== NCB2 – Negative cofactor 2 transcription regulator complex subunit in Candida albicans ==

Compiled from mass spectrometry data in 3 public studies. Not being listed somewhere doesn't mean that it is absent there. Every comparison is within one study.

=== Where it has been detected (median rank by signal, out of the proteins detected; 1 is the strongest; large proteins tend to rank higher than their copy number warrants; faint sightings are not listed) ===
cultured cells — no. 2000 of 3600 (3 studies, 1300 to 2200)

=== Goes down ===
Spider medium vs YNB minimal medium, in Candida albicans SC5314 cells: 3.3x (n=4)
gid4 deletion vs wild type, 15 min copper stress, in Candida albicans cells: 1.7x (n=3)